## HHIPL2 HHIP like 2 in Bos taurus [E1BGX8]

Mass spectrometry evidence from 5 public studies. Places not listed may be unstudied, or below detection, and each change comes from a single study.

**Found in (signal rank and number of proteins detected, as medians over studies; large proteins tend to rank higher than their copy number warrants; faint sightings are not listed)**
- cottage cheese (microbial community with Bos taurus): #29 of 700 (1 study)
- Brie cheese (microbial community with Bos taurus): #44 of 1400 (1 study)
- milk (Bos mutus with Bos taurus): #30 of 410 (1 study)
- yogurt (microbial community with Bos taurus): #42 of 580 (1 study)
- kefir (microbial community with Bos taurus): #38 of 390 (1 study)
- milk: #47 of 400 (3 studies, 33 to 48)
- sour cream (microbial community with Bos taurus): #50 of 400 (1 study)
- milk somatic cells: #210 of 1500 (1 study)

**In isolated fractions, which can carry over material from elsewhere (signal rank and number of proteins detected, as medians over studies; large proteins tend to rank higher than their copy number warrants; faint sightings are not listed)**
- infant formula, extracellular vesicles: #93 of 480 (1 study)